Protein abundance in freshly isolated human jejunal enterocytes [1-324 of 6159]

Absorptive epithelial cells were isolated directly from human jejunal tissue obtained from donors and enriched by density gradient centrifugation. Enterocytes are the main absorptive cells of the small intestine, handling uptake of nutrients and the first-pass metabolism of oral drugs.

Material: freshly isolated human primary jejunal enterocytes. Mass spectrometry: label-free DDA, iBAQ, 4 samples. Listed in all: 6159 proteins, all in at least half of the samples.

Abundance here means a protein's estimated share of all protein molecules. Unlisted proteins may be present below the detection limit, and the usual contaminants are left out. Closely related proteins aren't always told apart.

| Gene | Protein name | Amount (ppm) | Seen in |
| --- | --- | --- | --- |
| H2ac12/H2ac15/Hist1h2af/… | Histone H2A type 1-H | 38000 | 4/4 |
| FABP1 | Fatty acid-binding protein, liver | 33000 | 4/4 |
| H2BC14/H2BC15/H2BC9/… | Histone H2B type 1-M | 29000 | 4/4 |
| MT-CO2 | Cytochrome c oxidase subunit 2 | 20000 | 4/4 |
| H4c1 | Histone H4 | 18000 | 4/4 |
| ACTG1 | Actin, cytoplasmic 2 | 16000 | 4/4 |
| KRT8 | Keratin, type II cytoskeletal 8 | 12000 | 4/4 |
| ATP5F1B | ATP synthase F(1) complex subunit beta, mitochondrial | 11000 | 4/4 |
| CBR1 | Carbonyl reductase [NADPH] 1 | 8500 | 4/4 |
| ALDOB | Fructose-bisphosphate aldolase B | 8400 | 4/4 |
| CFL1 | Cofilin-1 | 8300 | 4/4 |
| ACSL5 | Long-chain-fatty-acid--CoA ligase 5 | 8100 | 4/4 |
| PCK2 | Phosphoenolpyruvate carboxykinase [GTP], mitochondrial | 7800 | 4/4 |
| COX7A2 | Cytochrome c oxidase subunit 7A2, mitochondrial | 7000 | 4/4 |
| HMGCS2 | Hydroxymethylglutaryl-CoA synthase, mitochondrial | 6600 | 4/4 |
| Calm3/Calm2/Calm1 | Calmodulin-3 | 6600 | 4/4 |
| H1-2 | Histone H1.2 | 5700 | 4/4 |
| LDHA | L-lactate dehydrogenase A chain | 5500 | 4/4 |
| KRT20 | Keratin, type I cytoskeletal 20 | 5200 | 4/4 |
| PFN1 | Profilin-1 | 5200 | 4/4 |
| ATP5F1A | ATP synthase F(1) complex subunit alpha, mitochondrial | 5200 | 4/4 |
| PPIA | Peptidyl-prolyl cis-trans isomerase A | 4600 | 4/4 |
| RPS27A | Ubiquitin-ribosomal protein eS31 fusion protein | 4500 | 4/4 |
| PRDX1 | Peroxiredoxin-1 | 4400 | 4/4 |
| HSPE1 | 10 kDa heat shock protein, mitochondrial | 4400 | 4/4 |
| LGALS4 | Galectin-4 | 4200 | 4/4 |
| TXN | Thioredoxin | 4200 | 4/4 |
| P4HB | Protein disulfide-isomerase | 4100 | 4/4 |
| MDH2 | Malate dehydrogenase, mitochondrial | 4000 | 4/4 |
| RBP2 | Retinol-binding protein 2 | 3900 | 4/4 |
| MTTP | Microsomal triglyceride transfer protein large subunit | 3900 | 4/4 |
| ALDH1A1 | Aldehyde dehydrogenase 1A1 | 3900 | 4/4 |
| SLC25A6 | ADP/ATP translocase 3 | 3700 | 4/4 |
| AKR1B10 | Aldo-keto reductase family 1 member B10 | 3700 | 4/4 |
| NDUFA4 | Cytochrome c oxidase subunit NDUFA4 | 3500 | 4/4 |
| HADHA | Trifunctional enzyme subunit alpha, mitochondrial | 3500 | 4/4 |
| FABP2 | Fatty acid-binding protein, intestinal | 3400 | 4/4 |
| AKR7A3 | Aldo-keto reductase family 7 member A3 | 3400 | 4/4 |
| YWHAZ | 14-3-3 protein zeta/delta | 3400 | 4/4 |
| KRT19 | Keratin, type I cytoskeletal 19 | 3300 | 4/4 |
| ACADVL | Very long-chain specific acyl-CoA dehydrogenase, mitochondrial | 3300 | 4/4 |
| GAPDH | Glyceraldehyde-3-phosphate dehydrogenase | 3200 | 4/4 |
| TPI1 | Triosephosphate isomerase | 3200 | 4/4 |
| H1-5 | Histone H1.5 | 3200 | 4/4 |
| COX5A | Cytochrome c oxidase subunit 5A, mitochondrial | 3100 | 4/4 |
| TKFC | Triokinase/FMN cyclase | 3100 | 4/4 |
| HADHB | Trifunctional enzyme subunit beta, mitochondrial | 3100 | 4/4 |
| ANXA2 | Annexin A2 | 3100 | 4/4 |
| HSPD1 | 60 kDa heat shock protein, mitochondrial | 3100 | 4/4 |
| CES2 | Cocaine esterase | 3000 | 4/4 |
| Tubb4b | Tubulin beta-4B chain | 2900 | 4/4 |
| VDAC1 | Non-selective voltage-gated ion channel VDAC1 | 2900 | 4/4 |
| ATP5MF | ATP synthase F(0) complex subunit f, mitochondrial | 2900 | 4/4 |
| ENO1 | Alpha-enolase | 2900 | 4/4 |
| ANXA4 | Annexin A4 | 2800 | 4/4 |
| COX5B | Cytochrome c oxidase subunit 5B, mitochondrial | 2800 | 4/4 |
| REEP6 | Receptor expression-enhancing protein 6 | 2800 | 4/4 |
| ACAA2 | 3-ketoacyl-CoA thiolase, mitochondrial | 2600 | 4/4 |
| PHB1 | Prohibitin 1 | 2600 | 4/4 |
| ACADS | Short-chain specific acyl-CoA dehydrogenase, mitochondrial | 2500 | 4/4 |
| ACO2 | Aconitate hydratase, mitochondrial | 2500 | 4/4 |
| APOA4 | Apolipoprotein A-IV | 2500 | 4/4 |
| CPS1 | Carbamoyl-phosphate synthase [ammonia], mitochondrial | 2500 | 4/4 |
| DHRS11 | Dehydrogenase/reductase SDR family member 11 | 2400 | 4/4 |
| S100G | Protein S100-G | 2400 | 4/4 |
| PSME1 | Proteasome activator complex subunit 1 | 2400 | 4/4 |
| SLC25A5 | ADP/ATP translocase 2 | 2400 | 4/4 |
| ALDH2 | Aldehyde dehydrogenase, mitochondrial | 2400 | 4/4 |
| ATP5MG | ATP synthase F(0) complex subunit g, mitochondrial | 2300 | 4/4 |
| OAT | Ornithine aminotransferase, mitochondrial | 2300 | 4/4 |
| ETFA | Electron transfer flavoprotein subunit alpha, mitochondrial | 2300 | 4/4 |
| EEF1A1/EEF1A1P5 | Elongation factor 1-alpha 1 | 2300 | 4/4 |
| TUBA1B | Tubulin alpha-1B chain | 2300 | 4/4 |
| Surf4 | Surfeit locus protein 4 | 2300 | 4/4 |
| KRT18 | Keratin, type I cytoskeletal 18 | 2200 | 4/4 |
| ACAT1 | Acetyl-CoA acetyltransferase, mitochondrial | 2200 | 4/4 |
| PEBP1 | Phosphatidylethanolamine-binding protein 1 | 2200 | 4/4 |
| PLS1 | Plastin-1 | 2200 | 4/4 |
| COX4I1 | Cytochrome c oxidase subunit 4 isoform 1, mitochondrial | 2200 | 4/4 |
| H3C15 | Histone H3.2 | 2200 | 4/4 |
| FBP1 | Fructose-1,6-bisphosphatase 1 | 2100 | 4/4 |
| GSTA1 | Glutathione S-transferase A1 | 2100 | 4/4 |
| ATP5PO | ATP synthase peripheral stalk subunit OSCP, mitochondrial | 2100 | 4/4 |
| CYCS | Cytochrome c | 2100 | 4/4 |
| ATP5MK | ATP synthase F(0) complex subunit k, mitochondrial | 2100 | 4/4 |
| AGR3 | Anterior gradient protein 3 | 2000 | 4/4 |
| UGT2B17 | UDP-glucuronosyltransferase 2B17 | 2000 | 4/4 |
| ETHE1 | Persulfide dioxygenase ETHE1, mitochondrial | 2000 | 4/4 |
| UQCRQ | Cytochrome b-c1 complex subunit 8 | 2000 | 3/4 |
| CYB5A | Cytochrome b5 | 1900 | 4/4 |
| MGST2 | Microsomal glutathione S-transferase 2 | 1900 | 2/4 |
| ADH1C | Alcohol dehydrogenase 1C | 1900 | 4/4 |
| PCBP1 | Poly(rC)-binding protein 1 | 1900 | 4/4 |
| PKM | Pyruvate kinase PKM | 1900 | 4/4 |
| CA2 | Carbonic anhydrase 2 | 1900 | 4/4 |
| CTSD | Cathepsin D | 1900 | 4/4 |
| ATP1A1 | Sodium/potassium-transporting ATPase subunit alpha-1 | 1800 | 4/4 |
| SOD1 | Superoxide dismutase [Cu-Zn] | 1800 | 4/4 |
| HADH | Hydroxyacyl-coenzyme A dehydrogenase, mitochondrial | 1800 | 4/4 |
| COX6C | Cytochrome c oxidase subunit 6C | 1800 | 4/4 |
| MPST | 3-mercaptopyruvate sulfurtransferase | 1800 | 4/4 |
| LGALS3 | Galectin-3 | 1800 | 4/4 |
| PBLD | Phenazine biosynthesis-like domain-containing protein | 1800 | 4/4 |
| ARF4 | ADP-ribosylation factor 4 | 1700 | 4/4 |
| MYL12A | Myosin regulatory light chain 12A | 1700 | 4/4 |
| VDAC2 | Non-selective voltage-gated ion channel VDAC2 | 1700 | 4/4 |
| PGK1 | Phosphoglycerate kinase 1 | 1700 | 4/4 |
| AGR2 | Anterior gradient protein 2 homolog | 1700 | 4/4 |
| UQCRC2 | Cytochrome b-c1 complex subunit 2, mitochondrial | 1700 | 4/4 |
| Rab1a | Ras-related protein Rab-1A | 1700 | 4/4 |
| ECHS1 | Enoyl-CoA hydratase, mitochondrial | 1700 | 4/4 |
| SUCLG2 | Succinate--CoA ligase [GDP-forming] subunit beta, mitochondrial | 1700 | 4/4 |
| GSTK1 | Glutathione S-transferase kappa 1 | 1700 | 4/4 |
| HSPA5 | Endoplasmic reticulum chaperone BiP | 1700 | 4/4 |
| SI | Sucrase-isomaltase, intestinal | 1600 | 4/4 |
| PEPD | Xaa-Pro dipeptidase | 1600 | 4/4 |
| ATP5PD | ATP synthase peripheral stalk subunit d, mitochondrial | 1600 | 4/4 |
| RPSA/RPSA2 | Small ribosomal subunit protein uS2 | 1600 | 4/4 |
| PRDX5 | Peroxiredoxin-5, mitochondrial | 1600 | 4/4 |
| GSTP1 | Glutathione S-transferase P | 1600 | 4/4 |
| Arf1 | ADP-ribosylation factor 1 | 1600 | 4/4 |
| HSD17B10 | 3-hydroxyacyl-CoA dehydrogenase type-2 | 1600 | 4/4 |
| ATP5F1D | ATP synthase F(1) complex subunit delta, mitochondrial | 1500 | 4/4 |
| NAPRT | Nicotinate phosphoribosyltransferase | 1500 | 4/4 |
| ETFB | Electron transfer flavoprotein subunit beta | 1500 | 4/4 |
| YWHAB | 14-3-3 protein beta/alpha | 1500 | 4/4 |
| RPLP1 | Large ribosomal subunit protein P1 | 1500 | 4/4 |
| Ywhae | 14-3-3 protein epsilon | 1500 | 4/4 |
| PHB2 | Prohibitin-2 | 1500 | 4/4 |
| TST | Thiosulfate sulfurtransferase | 1500 | 4/4 |
| PSME2 | Proteasome activator complex subunit 2 | 1500 | 4/4 |
| SLC25A3 | Solute carrier family 25 member 3 | 1400 | 4/4 |
| CNDP2 | Cytosolic non-specific dipeptidase | 1400 | 4/4 |
| MIF | Macrophage migration inhibitory factor | 1400 | 4/4 |
| RAB6A | Ras-related protein Rab-6A | 1400 | 4/4 |
| PDIA3 | Protein disulfide-isomerase A3 | 1400 | 4/4 |
| CKMT1A | Creatine kinase U-type, mitochondrial | 1400 | 4/4 |
| RPLP2 | Large ribosomal subunit protein P2 | 1400 | 4/4 |
| SULT1A3/SULT1A4 | Sulfotransferase 1A3 | 1400 | 4/4 |
| ACTN4 | Alpha-actinin-4 | 1400 | 4/4 |
| OTC | Ornithine transcarbamylase, mitochondrial | 1300 | 4/4 |
| PRDX2 | Peroxiredoxin-2 | 1300 | 4/4 |
| VIL1 | Villin-1 | 1300 | 4/4 |
| TPD52 | Tumor protein D52 | 1300 | 4/4 |
| TAGLN2 | Transgelin-2 | 1300 | 4/4 |
| Myl6 | Myosin light polypeptide 6 | 1300 | 4/4 |
| GLRX | Glutaredoxin-1 | 1300 | 4/4 |
| ACY1 | Aminoacylase-1 | 1200 | 4/4 |
| ACAA1 | 3-ketoacyl-CoA thiolase, peroxisomal | 1200 | 4/4 |
| PSMB4 | Proteasome subunit beta type-4 | 1200 | 4/4 |
| MAOA | Amine oxidase [flavin-containing] A | 1200 | 4/4 |
| TAPBP | Tapasin | 1200 | 3/4 |
| Dad1 | Dolichyl-diphosphooligosaccharide--protein glycosyltransferase subunit DAD1 | 1200 | 4/4 |
| HSPA8 | Heat shock cognate 71 kDa protein | 1200 | 4/4 |
| SCP2 | Sterol carrier protein 2 | 1200 | 4/4 |
| GPI | Glucose-6-phosphate isomerase | 1200 | 4/4 |
| S100A11 | Protein S100-A11 | 1200 | 4/4 |
| CMPK1 | UMP-CMP kinase | 1200 | 4/4 |
| H3c1 | Histone H3.1 | 1200 | 4/4 |
| ALDOA | Fructose-bisphosphate aldolase A | 1200 | 4/4 |
| MGST1 | Microsomal glutathione S-transferase 1 | 1200 | 4/4 |
| HNRNPA0 | Heterogeneous nuclear ribonucleoprotein A0 | 1200 | 4/4 |
| SULT2A1 | Sulfotransferase 2A1 | 1200 | 4/4 |
| SUCLG1 | Succinate--CoA ligase [ADP/GDP-forming] subunit alpha, mitochondrial | 1200 | 4/4 |
| AKR1A1 | Aldo-keto reductase family 1 member A1 | 1200 | 4/4 |
| GPD1 | Glycerol-3-phosphate dehydrogenase [NAD(+)], cytoplasmic | 1100 | 4/4 |
| COX6B1 | Cytochrome c oxidase subunit 6B1 | 1100 | 4/4 |
| CMBL | Carboxymethylenebutenolidase homolog | 1100 | 4/4 |
| NDUFA13 | NADH dehydrogenase [ubiquinone] 1 alpha subcomplex subunit 13 | 1100 | 4/4 |
| PTGR1 | Prostaglandin reductase 1 | 1100 | 4/4 |
| IDH1 | Isocitrate dehydrogenase [NADP] cytoplasmic | 1100 | 4/4 |
| CSE1L | Exportin-2 | 1100 | 4/4 |
| C1QBP | Complement component 1 Q subcomponent-binding protein, mitochondrial | 1100 | 4/4 |
| PRDX6 | Peroxiredoxin-6 | 1100 | 4/4 |
| HSP90AA1 | Heat shock protein HSP 90-alpha | 1100 | 4/4 |
| GALK1 | Galactokinase | 1100 | 4/4 |
| HNRNPC | Heterogeneous nuclear ribonucleoproteins C1/C2 | 1100 | 4/4 |
| DECR1 | 2,4-dienoyl-CoA reductase [(3E)-enoyl-CoA-producing], mitochondrial | 1100 | 4/4 |
| Hnrnpk | Heterogeneous nuclear ribonucleoprotein K | 1000 | 4/4 |
| HSP90B1 | Endoplasmin | 1000 | 4/4 |
| HEBP1 | Heme-binding protein 1 | 1000 | 4/4 |
| ATP1B1 | Sodium/potassium-transporting ATPase subunit beta-1 | 1000 | 4/4 |
| PRDX3 | Thioredoxin-dependent peroxide reductase, mitochondrial | 1000 | 4/4 |
| CSTB | Cystatin-B | 1000 | 4/4 |
| UQCRB | Cytochrome b-c1 complex subunit 7 | 960 | 4/4 |
| SERPINB1 | Leukocyte elastase inhibitor | 960 | 4/4 |
| Srsf3 | Serine/arginine-rich splicing factor 3 | 950 | 4/4 |
| H3-3a/H3-5 | Histone H3.3 | 940 | 3/4 |
| H1-0 | Histone H1.0 | 940 | 4/4 |
| SRI | Sorcin | 930 | 4/4 |
| HNRNPA2B1 | Heterogeneous nuclear ribonucleoproteins A2/B1 | 920 | 4/4 |
| SDHB | Succinate dehydrogenase [ubiquinone] iron-sulfur subunit, mitochondrial | 920 | 4/4 |
| GSTO1 | Glutathione S-transferase omega-1 | 910 | 4/4 |
| SEC23A | Protein transport protein Sec23A | 900 | 4/4 |
| MYH14 | Myosin-14 | 900 | 4/4 |
| CLIC1 | Chloride intracellular channel protein 1 | 890 | 4/4 |
| COX7C | Cytochrome c oxidase subunit 7C, mitochondrial | 890 | 4/4 |
| ACADM | Medium-chain specific acyl-CoA dehydrogenase, mitochondrial | 890 | 4/4 |
| HNRNPD | Heterogeneous nuclear ribonucleoprotein D0 | 890 | 4/4 |
| CS | Citrate synthase, mitochondrial | 890 | 4/4 |
| RPL39P5/RPL39 | Putative ribosomal protein eL39-like 5 | 880 | 3/4 |
| SMIM24 | Small integral membrane protein 24 | 880 | 4/4 |
| ALPI | Intestinal-type alkaline phosphatase | 880 | 4/4 |
| ABHD11 | sn-1-specific diacylglycerol lipase ABHD11 | 880 | 3/4 |
| GATM | Glycine amidinotransferase, mitochondrial | 870 | 4/4 |
| ADA | Adenosine deaminase | 860 | 4/4 |
| GDI2 | Rab GDP dissociation inhibitor beta | 860 | 4/4 |
| ATP5ME | ATP synthase F(0) complex subunit e, mitochondrial | 850 | 4/4 |
| Acta2 | Actin, aortic smooth muscle | 850 | 4/4 |
| PDIA6 | Protein disulfide-isomerase A6 | 850 | 4/4 |
| ATP5F1C | ATP synthase F(1) complex subunit gamma, mitochondrial | 850 | 4/4 |
| CYP3A4 | Cytochrome P450 3A4 | 850 | 4/4 |
| Rack1 | Small ribosomal subunit protein RACK1 | 840 | 4/4 |
| ECI1 | Enoyl-CoA delta isomerase 1, mitochondrial | 840 | 4/4 |
| PTMA | Prothymosin alpha | 840 | 4/4 |
| TUFM | Elongation factor Tu, mitochondrial | 840 | 4/4 |
| HSD17B2 | 17-beta-hydroxysteroid dehydrogenase type 2 | 830 | 4/4 |
| MT-ATP6 | ATP synthase F(0) complex subunit a | 830 | 4/4 |
| UQCRC1 | Cytochrome b-c1 complex subunit 1, mitochondrial | 830 | 4/4 |
| COX7A2L | Cytochrome c oxidase subunit 7A2-like, mitochondrial | 810 | 4/4 |
| SULT1A1 | Sulfotransferase 1A1 | 810 | 4/4 |
| CBR3 | Carbonyl reductase [NADPH] 3 | 810 | 2/4 |
| PNP | Purine nucleoside phosphorylase | 810 | 4/4 |
| CRYL1 | Lambda-crystallin homolog | 800 | 4/4 |
| AK2 | Adenylate kinase 2, mitochondrial | 800 | 4/4 |
| S100A10 | Protein S100-A10 | 800 | 4/4 |
| NDUFS3 | NADH dehydrogenase [ubiquinone] iron-sulfur protein 3, mitochondrial | 800 | 4/4 |
| EEF2 | Elongation factor 2 | 800 | 4/4 |
| GDA | Guanine deaminase | 780 | 4/4 |
| SFXN3 | Sideroflexin-3 | 780 | 4/4 |
| BDH2 | Dehydrogenase/reductase SDR family member 6 | 780 | 4/4 |
| APRT | Adenine phosphoribosyltransferase | 780 | 4/4 |
| MDH1 | Malate dehydrogenase, cytoplasmic | 780 | 4/4 |
| CTSE | Cathepsin E | 770 | 4/4 |
| NDUFA2 | NADH dehydrogenase [ubiquinone] 1 alpha subcomplex subunit 2 | 770 | 4/4 |
| MAOB | Amine oxidase [flavin-containing] B | 770 | 4/4 |
| FBP2 | Fructose-1,6-bisphosphatase isozyme 2 | 760 | 4/4 |
| GANAB | Neutral alpha-glucosidase AB | 760 | 4/4 |
| SLC25A1 | Tricarboxylate transport protein, mitochondrial | 760 | 4/4 |
| ADIRF | Adipogenesis regulatory factor | 760 | 4/4 |
| SELENBP1 | Methanethiol oxidase | 750 | 4/4 |
| EZR | Ezrin | 750 | 4/4 |
| Rac1/Rac3 | Ras-related C3 botulinum toxin substrate 1 | 750 | 4/4 |
| PGRMC2 | Membrane-associated progesterone receptor component 2 | 750 | 4/4 |
| MTCH2 | Mitochondrial carrier homolog 2 | 740 | 4/4 |
| OGDH | 2-oxoglutarate dehydrogenase complex component E1 | 740 | 4/4 |
| ECH1 | Delta(3,5)-Delta(2,4)-dienoyl-CoA isomerase, mitochondrial | 730 | 4/4 |
| CAP1 | Adenylyl cyclase-associated protein 1 | 730 | 4/4 |
| HBD | Hemoglobin subunit delta | 730 | 4/4 |
| NMES1 | Normal mucosa of esophagus-specific gene 1 protein | 730 | 4/4 |
| BAX | Apoptosis regulator BAX | 720 | 4/4 |
| Ndufab1 | Acyl carrier protein, mitochondrial | 720 | 4/4 |
| ANPEP | Aminopeptidase N | 710 | 4/4 |
| PRXL2A | Peroxiredoxin-like 2A | 710 | 4/4 |
| CANX | Calnexin | 710 | 4/4 |
| GLUD1/GLUD2 | Glutamate dehydrogenase 1, mitochondrial | 710 | 4/4 |
| Gnb2 | Guanine nucleotide-binding protein G(I)/G(S)/G(T) subunit beta-2 | 700 | 4/4 |
| NDUFS8 | NADH dehydrogenase [ubiquinone] iron-sulfur protein 8, mitochondrial | 700 | 4/4 |
| DHRS1 | Dehydrogenase/reductase SDR family member 1 | 700 | 4/4 |
| SAR1B | Small COPII coat GTPase SAR1B | 690 | 4/4 |
| PGD | 6-phosphogluconate dehydrogenase, decarboxylating | 690 | 4/4 |
| GPA33 | Cell surface A33 antigen | 690 | 4/4 |
| NDRG1 | Protein NDRG1 | 690 | 4/4 |
| EPHX2 | Bifunctional epoxide hydrolase 2 | 680 | 4/4 |
| CTNNA1 | Catenin alpha-1 | 680 | 4/4 |
| DLST | Dihydrolipoyllysine-residue succinyltransferase component of 2-oxoglutarate dehydrogenase complex, mitochondrial | 680 | 4/4 |
| Pgam1 | Phosphoglycerate mutase 1 | 670 | 4/4 |
| AGMAT | Guanidino acid hydrolase, mitochondrial | 670 | 4/4 |
| MOGAT2 | 2-acylglycerol O-acyltransferase 2 | 670 | 4/4 |
| CAT | Catalase | 670 | 4/4 |
| COMTD1 | Catechol O-methyltransferase domain-containing protein 1 | 660 | 4/4 |
| DGAT1 | Diacylglycerol O-acyltransferase 1 | 660 | 3/4 |
| FH | Fumarate hydratase, mitochondrial | 660 | 4/4 |
| Rhoc | Rho-related GTP-binding protein RhoC | 650 | 4/4 |
| RAB5C | Ras-related protein Rab-5C | 650 | 4/4 |
| RAP1B/RAP1BL | Ras-related protein Rap-1b | 650 | 4/4 |
| ACOX1 | Peroxisomal acyl-coenzyme A oxidase 1 | 640 | 4/4 |
| ATP5PF | ATP synthase peripheral stalk subunit F6, mitochondrial | 640 | 4/4 |
| LPCAT3 | Lysophospholipid acyltransferase 5 | 640 | 4/4 |
| NDUFA5 | NADH dehydrogenase [ubiquinone] 1 alpha subcomplex subunit 5 | 640 | 4/4 |
| SLC5A1 | Sodium/glucose cotransporter 1 | 630 | 4/4 |
| ACTR3 | Actin-related protein 3 | 630 | 4/4 |
| DBI | Acyl-CoA-binding protein | 630 | 4/4 |
| C8orf82 | UPF0598 protein C8orf82 | 630 | 3/4 |
| LCP1 | Plastin-2 | 630 | 4/4 |
| RAB11B | Ras-related protein Rab-11B | 630 | 4/4 |
| ATP5PB | ATP synthase peripheral stalk subunit b, mitochondrial | 630 | 4/4 |
| SERPINB6 | Serpin B6 | 620 | 4/4 |
| EEF1G | Elongation factor 1-gamma | 620 | 4/4 |
| AIFM1 | Apoptosis-inducing factor 1, mitochondrial | 620 | 4/4 |
| TSPAN8 | Tetraspanin-8 | 620 | 4/4 |
| CLTC | Clathrin heavy chain 1 | 620 | 4/4 |
| RPS3 | Small ribosomal subunit protein uS3 | 610 | 4/4 |
| RAB2A | Ras-related protein Rab-2A | 610 | 4/4 |
| NDUFA3 | NADH dehydrogenase [ubiquinone] 1 alpha subcomplex subunit 3 | 610 | 4/4 |
| Rpl22 | Large ribosomal subunit protein eL22 | 610 | 4/4 |
| NIT1 | Deaminated glutathione amidase | 610 | 4/4 |
| AKR7A2 | Aflatoxin B1 aldehyde reductase member 2 | 610 | 4/4 |
| RPS5 | Small ribosomal subunit protein uS7 | 600 | 4/4 |
| CTSB | Cathepsin B | 600 | 4/4 |
| ALDH9A1 | 4-trimethylaminobutyraldehyde dehydrogenase | 600 | 4/4 |
| TFG | Protein TFG | 600 | 4/4 |
| SDHA | Succinate dehydrogenase [ubiquinone] flavoprotein subunit, mitochondrial | 600 | 4/4 |
| ERP29 | Endoplasmic reticulum resident protein 29 | 590 | 4/4 |
| HSD17B4 | Peroxisomal multifunctional enzyme type 2 | 590 | 4/4 |
| NDUFA9 | NADH dehydrogenase [ubiquinone] 1 alpha subcomplex subunit 9, mitochondrial | 590 | 4/4 |
| HSD17B8 | (3R)-3-hydroxyacyl-CoA dehydrogenase | 590 | 4/4 |
| KHK | Ketohexokinase | 590 | 4/4 |
| AKR1C3 | Aldo-keto reductase family 1 member C3 | 590 | 4/4 |
| PPIB | Peptidyl-prolyl cis-trans isomerase B | 590 | 4/4 |
| EEF1D | Elongation factor 1-delta | 590 | 4/4 |
| UBA1 | Ubiquitin-like modifier-activating enzyme 1 | 580 | 4/4 |
| SLC37A4 | Glucose-6-phosphate exchanger SLC37A4 | 580 | 4/4 |
| Rps25 | Small ribosomal subunit protein eS25 | 580 | 4/4 |
| ARHGDIA | Rho GDP-dissociation inhibitor 1 | 580 | 4/4 |
| PLIN3 | Perilipin-3 | 580 | 4/4 |
| NHERF1 | Na(+)/H(+) exchange regulatory cofactor NHE-RF1 | 580 | 4/4 |
| COTL1 | Coactosin-like protein | 570 | 4/4 |
| SLC27A4 | Long-chain fatty acid transport protein 4 | 570 | 4/4 |
| NDUFB4 | NADH dehydrogenase [ubiquinone] 1 beta subcomplex subunit 4 | 570 | 4/4 |
| PDHB | Pyruvate dehydrogenase E1 component subunit beta, mitochondrial | 570 | 4/4 |
| Rab7a | Ras-related protein Rab-7a | 570 | 4/4 |
| SLC25A20 | Mitochondrial carnitine/acylcarnitine carrier protein | 570 | 4/4 |
| HMGB1/HMGB1P1 | High mobility group protein B1 | 560 | 4/4 |

Lipid-handling proteins typical of villus enterocytes rank high, including FABP1, FABP2, ACSL5, MTTP and RBP2, alongside fructose-metabolising ALDOB and TKFC. The mitochondrial ketogenic enzyme HMGCS2 and respiratory chain subunits are also prominent.